## MPI (Mannose-6-phosphate isomerase) in Gallus gallus

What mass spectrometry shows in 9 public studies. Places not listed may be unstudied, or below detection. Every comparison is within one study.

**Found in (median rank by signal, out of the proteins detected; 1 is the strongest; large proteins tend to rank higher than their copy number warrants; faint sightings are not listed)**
- breast muscle	no. 370 of 1300 (1 study)
- brain	no. 1100 of 6300 (1 study)
- midbrain	no. 1800 of 5800 (1 study)
- DT40 cells	no. 1700 of 5100 (2 studies, 1600 to 1800)
- chondrogenic micromass culture	no. 1800 of 5900 (1 study)
- bursa of Fabricius (Gallus gallus with Reticuloendotheliosis virus)	no. 2000 of 5600 (1 study)
- liver	no. 2500 of 5300 (1 study)

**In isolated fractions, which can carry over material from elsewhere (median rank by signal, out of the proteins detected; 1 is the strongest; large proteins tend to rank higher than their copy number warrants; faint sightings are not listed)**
- DT40 cells, chromatin	no. 1400 of 5700 (1 study)

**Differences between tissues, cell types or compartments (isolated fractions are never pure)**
- migrasomes (collagen) vs cell body — Gallus gallus embryo cells — 1.3-fold lower (n=3)